# Q149G0 (UPF0561 protein C2orf68 homolog), Mus musculus

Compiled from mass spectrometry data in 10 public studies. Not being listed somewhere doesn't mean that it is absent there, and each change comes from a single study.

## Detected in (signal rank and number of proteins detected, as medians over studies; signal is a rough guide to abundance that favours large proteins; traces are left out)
- IMG microglial cells — rank 2000 of 8300 (1 study)
- liver — rank 3600 of 6600 (3 studies, 3100 to 7400)
- CD4+ T cells — rank 4200 of 6100 (1 study)

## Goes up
- CD3/CD28 stimulation for 48 h vs not stimulated, Foxk1 knockout [CD8+ T cells from wild-type mice]: 1.8-fold (n=4)
- Pkp2 conditional knockout vs control [right ventricle of mice]: 1.4-fold (n=5)

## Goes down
- Slc6a6 (TauT) knockout vs wild type [Lin-negative leukemia stem cells sorted from spleens of leukemic mice]: 1.7-fold (n=5)
- 24 h 2D culture of primary hepatocytes vs whole liver [primary hepatocytes isolated from liver of adult male C57BL/6NTac mice and 2D-cultured vs liver of adult male C57BL/6NTac mice]: 6.5-fold (n=8)

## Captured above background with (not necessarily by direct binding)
- FLAG-Eif4a2 isoform 1 pull-down vs empty FLAG vector [anti-FLAG pull-downs from Eif4a2-knockout mouse embryonic stem cells]: quantified only in Eif4a2 iso1 (n=3)

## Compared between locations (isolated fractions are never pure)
- kidney vs liver, ZT4 [Mus musculus nuclear extract]: 1.7-fold lower (n=3)